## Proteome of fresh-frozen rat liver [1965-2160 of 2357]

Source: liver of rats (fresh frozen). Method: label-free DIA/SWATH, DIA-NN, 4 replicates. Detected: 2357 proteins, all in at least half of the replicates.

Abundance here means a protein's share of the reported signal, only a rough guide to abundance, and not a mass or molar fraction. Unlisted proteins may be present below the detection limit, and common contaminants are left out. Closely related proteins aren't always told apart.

Cold-inducible RNA-binding protein (Cirbp): 12 ppm; Y-box-binding protein 3 (Ybx3): 12 ppm, found in 3 of 4; Gamma-adducin (Add3): 12 ppm; MARCKS-related protein (Marcksl1): 12 ppm; Dephospho-CoA kinase domain-containing protein (Dcakd): 12 ppm, found in 3 of 4; N-terminal kinase-like protein (Scyl1): 12 ppm; MOB kinase activator 1A (Mob1a): 12 ppm; Coagulation factor IX (F9): 12 ppm, found in 3 of 4; C-terminal-binding protein 1 (Ctbp1): 12 ppm; Syntaxin-18 (Stx18): 12 ppm, found in 3 of 4; Leucine-rich repeat flightless-interacting protein 2 (Lrrfip2): 12 ppm; Serine/threonine-protein kinase A-Raf (Araf): 12 ppm; Arfaptin-1 (Arfip1): 12 ppm; Dynactin subunit 1 (Dctn1): 12 ppm; N-acetyltaurine hydrolase (Pter): 12 ppm; Clusterin-associated protein 1 (Cluap1): 12 ppm, found in 3 of 4; Mitochondrial fission regulator 1-like (Mtfr1l): 12 ppm; Bis(5'-adenosyl)-triphosphatase (Fhit): 12 ppm; 2',5'-phosphodiesterase 12 (Pde12): 11 ppm, found in 3 of 4; Actin-histidine N-methyltransferase (Setd3): 11 ppm; Golgi-resident adenosine 3',5'-bisphosphate 3'-phosphatase (Bpnt2): 11 ppm, found in 3 of 4; Translation initiation factor eIF2B subunit beta (Eif2b2): 11 ppm; Nck-associated protein 1 (Nckap1): 11 ppm, found in 3 of 4; Exocyst complex component 8 (Exoc8): 11 ppm; Golgin subfamily A member 2 (Golga2): 11 ppm; BRISC and BRCA1-A complex member 1 (Babam1): 11 ppm, found in 3 of 4.
Ras-related GTP-binding protein A (Rraga): 11 ppm; Homer protein homolog 3 (Homer3): 11 ppm, found in 2 of 4; Protein RUFY3 (Rufy3): 11 ppm; Profilin-3 (Pfn3): 11 ppm, found in 2 of 4; Rab GTPase-binding effector protein 2 (Rabep2): 11 ppm; Bridging integrator 2 (Bin2): 11 ppm; Mitochondrial Rho GTPase 2 (Rhot2): 11 ppm; Probable proton-coupled zinc antiporter SLC30A3 (Slc30a3): 11 ppm, found in 2 of 4; PRKC apoptosis WT1 regulator protein (Pawr): 11 ppm; Myosin regulatory light polypeptide 9 (Myl9): 11 ppm; Serine/threonine-protein phosphatase 4 regulatory subunit 1 (Ppp4r1): 11 ppm; Dipeptidase 1 (Dpep1): 11 ppm; Protein argonaute-2 (Ago2): 11 ppm; BRISC and BRCA1-A complex member 2 (Babam2): 11 ppm, found in 3 of 4; Prolargin (Prelp): 11 ppm; Structural maintenance of chromosomes protein 3 (Smc3): 11 ppm; Caveolae-associated protein 1 (Cavin1): 11 ppm; Guanine nucleotide-binding protein subunit alpha-13 (Gna13): 11 ppm, found in 3 of 4; Single Ig IL-1-related receptor (Sigirr): 11 ppm; Splicing factor U2AF 26 kDa subunit (U2af1l4): 11 ppm; MOB-like protein phocein (Mob4): 11 ppm; Protein S100-A6 (S100a6): 11 ppm, found in 3 of 4; Nuclear pore complex protein Nup50 (Nup50): 11 ppm; Elongator complex protein 1 (Elp1): 11 ppm, found in 3 of 4; Glucocorticoid receptor (Nr3c1): 11 ppm, found in 2 of 4; Pre-B-cell leukemia transcription factor-interacting protein 1 (Pbxip1): 11 ppm.
Mitochondrial intermembrane space import and assembly protein 40 (Chchd4): 11 ppm; 60S ribosome subunit biogenesis protein NIP7 homolog (Nip7): 11 ppm, found in 3 of 4; Tubulointerstitial nephritis antigen-like (Tinagl1): 11 ppm, found in 3 of 4; Transferrin receptor protein 1 (Tfrc): 11 ppm; Prostaglandin F2 receptor negative regulator (Ptgfrn): 11 ppm; Nuclear pore complex protein Nup155 (Nup155): 11 ppm; Centromere/kinetochore protein zw10 homolog (Zw10): 11 ppm; Guanine nucleotide-binding protein-like 3 (Gnl3): 11 ppm; EP300-interacting inhibitor of differentiation 3 (Eid3): 11 ppm, found in 3 of 4; Lysophosphatidylserine lipase ABHD12 (Abhd12): 11 ppm; 1-phosphatidylinositol 4,5-bisphosphate phosphodiesterase gamma-1 (Plcg1): 11 ppm, found in 3 of 4; Ribosomal protein S6 kinase alpha-1 (Rps6ka1): 11 ppm, found in 3 of 4; Polyglutamine-binding protein 1 (Pqbp1): 10 ppm; Cysteine and glycine-rich protein 3 (Csrp3): 10 ppm, found in 2 of 4; Steroid receptor RNA activator 1 (Sra1): 10 ppm; Enolase-phosphatase E1 (Enoph1): 10 ppm; Engulfment and cell motility protein 3 (Elmo3): 10 ppm, found in 3 of 4; Arf-GAP domain and FG repeat-containing protein 1 (Agfg1): 10 ppm; Secretory carrier-associated membrane protein 1 (Scamp1): 10 ppm; Ribosome-recycling factor, mitochondrial (Mrrf): 10 ppm, found in 3 of 4; Serine/threonine-protein kinase mTOR (Mtor): 10 ppm; GTP-binding protein 1 (Gtpbp1): 10 ppm; DNA repair protein XRCC1 (Xrcc1): 10 ppm; Integral membrane protein 2B (Itm2b): 10 ppm; Carboxypeptidase D (Cpd): 10 ppm; Large ribosomal subunit protein mL38 (Mrpl38): 10 ppm, found in 3 of 4.
Monoacylglycerol lipase ABHD6 (Abhd6): 10 ppm; Ankycorbin (Rai14): 10 ppm, found in 3 of 4; Band 4.1-like protein 1 (Epb41l1): 10 ppm; Plasma membrane calcium-transporting ATPase 4 (Atp2b4): 10 ppm, found in 2 of 4; Striatin (Strn): 10 ppm; Rho-associated protein kinase 1 (Rock1): 10 ppm; Chromatin target of PRMT1 protein (Chtop): 10 ppm, found in 3 of 4; Regulating synaptic membrane exocytosis protein 1 (Rims1): 10 ppm, found in 3 of 4; Golgin subfamily A member 4 (Golga4): 10 ppm, found in 3 of 4; ATP synthase subunit s, mitochondrial (Dmac2l): 9.9 ppm; Inositol polyphosphate-4-phosphatase type I A (Inpp4a): 9.8 ppm, found in 3 of 4; Aldehyde oxidase 2 (Aox2): 9.8 ppm, found in 2 of 4; Mitogen-activated protein kinase 14 (Mapk14): 9.8 ppm; Inositol 1,4,5-trisphosphate-gated calcium channel ITPR1 (Itpr1): 9.7 ppm, found in 3 of 4; Lys-63-specific deubiquitinase BRCC36 (Brcc3): 9.7 ppm; Protein kinase C delta type (Prkcd): 9.7 ppm, found in 3 of 4; Protein unc-45 homolog A (Unc45a): 9.7 ppm; Guanylate cyclase soluble subunit alpha-1 (Gucy1a1): 9.6 ppm; Protein Red (Ik): 9.6 ppm; WW domain-binding protein 11 (Wbp11): 9.6 ppm; Conserved oligomeric Golgi complex subunit 7 (Cog7): 9.5 ppm, found in 3 of 4; Actin-like protein 6B (Actl6b): 9.5 ppm, found in 3 of 4; Four and a half LIM domains protein 2 (Fhl2): 9.5 ppm, found in 2 of 4; Protein FAM234A (Fam234a): 9.5 ppm, found in 3 of 4; Small ribosomal subunit protein uS7m (Mrps7): 9.5 ppm; Cysteine dioxygenase type 1 (Cdo1): 9.5 ppm, found in 3 of 4.
UDP-N-acetylglucosamine--peptide N-acetylglucosaminyltransferase 110 kDa subunit (Ogt): 9.4 ppm; Amino acid transporter heavy chain SLC3A2 (Slc3a2): 9.4 ppm, found in 3 of 4; Nuclear cap-binding protein subunit 2 (Ncbp2): 9.4 ppm; Zinc finger CCCH domain-containing protein 14 (Zc3h14): 9.3 ppm, found in 2 of 4; Cleavage stimulation factor subunit 1 (Cstf1): 9.3 ppm, found in 3 of 4; L-aminoadipate-semialdehyde dehydrogenase-phosphopantetheinyl transferase (Aasdhppt): 9.3 ppm, found in 3 of 4; 5'-3' exonuclease PLD3 (Pld3): 9.3 ppm, found in 3 of 4; Synaptopodin (Synpo): 9.2 ppm; Peptidyl-prolyl cis-trans isomerase G (Ppig): 9.2 ppm; RNA-binding protein 10 (Rbm10): 9.2 ppm, found in 3 of 4; Vesicle-associated membrane protein 5 (Vamp5): 9.2 ppm; Fatty acid CoA ligase Acsl3 (Acsl3): 9.2 ppm, found in 3 of 4; NAD-dependent protein deacylase sirtuin-5, mitochondrial (Sirt5): 9.1 ppm; Thioredoxin domain-containing protein 9 (Txndc9): 9.1 ppm, found in 3 of 4; Exocyst complex component 3 (Exoc3): 9.1 ppm, found in 3 of 4; Neutral cholesterol ester hydrolase 1 (Nceh1): 9.1 ppm, found in 3 of 4; Asparagine synthetase [glutamine-hydrolyzing] (Asns): 9 ppm, found in 3 of 4; Nuclear pore complex protein Nup153 (Nup153): 9 ppm; General transcription factor II-I (Gtf2i): 9 ppm, found in 3 of 4; Sphingosine-1-phosphate phosphatase 1 (Sgpp1): 8.9 ppm, found in 3 of 4; Chronophin (Pdxp): 8.9 ppm, found in 2 of 4; Nuclear pore complex protein Nup98-Nup96 (Nup98): 8.8 ppm; Vesicle transport through interaction with t-SNAREs homolog 1A (Vti1a): 8.8 ppm, found in 2 of 4; Exocyst complex component 7 (Exoc7): 8.8 ppm; Huntingtin (Htt): 8.8 ppm, found in 3 of 4; Mitochondrial inner membrane m-AAA protease component paraplegin (Spg7): 8.8 ppm, found in 3 of 4.
Neudesin (Nenf): 8.8 ppm, found in 3 of 4; Guanylate cyclase soluble subunit beta-1 (Gucy1b1): 8.8 ppm, found in 3 of 4; Zinc finger RNA-binding protein (Zfr): 8.7 ppm, found in 3 of 4; Leukocyte elastase inhibitor A (Serpinb1a): 8.7 ppm, found in 3 of 4; Mitochondrial import receptor subunit TOM34 (Tomm34): 8.7 ppm, found in 3 of 4; Signal transducing adapter molecule 2 (Stam2): 8.7 ppm, found in 3 of 4; Biotinidase (Btd): 8.7 ppm, found in 3 of 4; Unconventional myosin-Ie (Myo1e): 8.7 ppm; Death-associated protein 1 (Dap): 8.7 ppm; Evolutionarily conserved signaling intermediate in Toll pathway, mitochondrial (Ecsit): 8.6 ppm; Dynactin subunit 4 (Dctn4): 8.6 ppm; COMM domain-containing protein 5 (Commd5): 8.6 ppm; Protein PRRC2A (Prrc2a): 8.5 ppm; Proteasome subunit beta type-5 (Psmb5): 8.5 ppm; Transmembrane protein 41B (Tmem41b): 8.4 ppm; Myeloid differentiation primary response protein MyD88 (Myd88): 8.4 ppm, found in 3 of 4; CAP-Gly domain-containing linker protein 1 (Clip1): 8.4 ppm, found in 3 of 4; NADH dehydrogenase [ubiquinone] 1 alpha subcomplex assembly factor 4 (Ndufaf4): 8.3 ppm; Protein DDI1 homolog 1 (Ddi1): 8.3 ppm, found in 3 of 4; Deoxyhypusine hydroxylase (Dohh): 8.3 ppm, found in 2 of 4; Bcl-2-like protein 1 (Bcl2l1): 8.3 ppm; Protein disulfide isomerase Creld1 (Creld1): 8.2 ppm, found in 2 of 4; 11-beta-hydroxysteroid dehydrogenase type 2 (Hsd11b2): 8.2 ppm, found in 2 of 4; EARP and GARP complex-interacting protein 1 (Eipr1): 8 ppm, found in 3 of 4; Interferon-inducible double-stranded RNA-dependent protein kinase activator A (Prkra): 8 ppm; Plasma kallikrein (Klkb1): 8 ppm.
FERM, ARHGEF and pleckstrin domain-containing protein 1 (Farp1): 8 ppm, found in 3 of 4; Kinesin-like protein KIF22 (Kif22): 7.9 ppm, found in 3 of 4; Phosphatidylinositol 3-kinase catalytic subunit type 3 (Pik3c3): 7.9 ppm; Ena/VASP-like protein (Evl): 7.9 ppm, found in 2 of 4; Ubiquitin carboxyl-terminal hydrolase 4 (Usp4): 7.9 ppm, found in 3 of 4; Serine/threonine-protein phosphatase 2A 55 kDa regulatory subunit B alpha isoform (Ppp2r2a/Ppp2r2d): 7.9 ppm, found in 3 of 4; Aspartoacylase (Aspa): 7.8 ppm, found in 3 of 4; Hsp90 co-chaperone Cdc37-like 1 (Cdc37l1): 7.8 ppm, found in 2 of 4; Diphosphoinositol polyphosphate phosphohydrolase 2 (Nudt4): 7.8 ppm; Methylosome subunit pICln (Clns1a): 7.8 ppm, found in 3 of 4; Large ribosomal subunit protein mL46 (Mrpl46): 7.7 ppm, found in 3 of 4; Surfeit locus protein 1 (Surf1): 7.7 ppm, found in 3 of 4; Rab GTPase-binding effector protein 1 (Rabep1): 7.6 ppm; Phosphoinositide 3-kinase regulatory subunit 4 (Pik3r4): 7.6 ppm, found in 3 of 4; Gamma-aminobutyric acid receptor-associated protein-like 2 (Gabarapl2): 7.6 ppm, found in 3 of 4; NADH dehydrogenase [ubiquinone] 1 alpha subcomplex assembly factor 3 (Ndufaf3): 7.5 ppm; Microtubule-associated tumor suppressor 1 homolog (Mtus1): 7.5 ppm; VPS35 endosomal protein-sorting factor-like (Vps35l): 7.5 ppm; Probable gluconokinase (Idnk): 7.5 ppm; COMM domain-containing protein 3 (Commd3): 7.5 ppm; Nuclear pore glycoprotein p62 (Nup62): 7.4 ppm; PDZ domain-containing protein GIPC1 (Gipc1): 7.4 ppm, found in 3 of 4; Integrin-linked kinase-associated serine/threonine phosphatase 2C (Ilkap): 7.4 ppm; DNA topoisomerase 2-alpha (Top2a): 7.3 ppm, found in 3 of 4; 45 kDa calcium-binding protein (Sdf4): 7.2 ppm; tRNA-dihydrouridine(47) synthase [NAD(P)(+)]-like (Dus3l): 7.2 ppm, found in 3 of 4.
Cyclic AMP-responsive element-binding protein 1 (Creb1): 7.2 ppm; Protein YIPF3 (Yipf3): 7.1 ppm, found in 2 of 4; A-kinase anchor protein 12 (Akap12): 7.1 ppm, found in 2 of 4; Nuclear pore membrane glycoprotein 210 (Nup210): 7.1 ppm; Kinesin-like protein KIF1C (Kif1c): 7.1 ppm; Tyrosine-protein kinase Yes (Yes1/Src): 7.1 ppm; Myosin regulatory light chain 12B (Myl12b/Myl9): 7 ppm, found in 3 of 4; Protein ABHD1 (Abhd1): 7 ppm, found in 3 of 4; Cytochrome P450 2D4 (Cyp2d4): 7 ppm, found in 2 of 4; MAP kinase-activated protein kinase 3 (Mapkapk3): 7 ppm, found in 2 of 4; N-acetylgalactosamine-6-sulfatase (Galns): 6.9 ppm; Shootin-1 (Shtn1): 6.9 ppm; Pre-mRNA-splicing factor RBM22 (Rbm22): 6.9 ppm, found in 3 of 4; Nuclear pore complex protein Nup85 (Nup85): 6.9 ppm.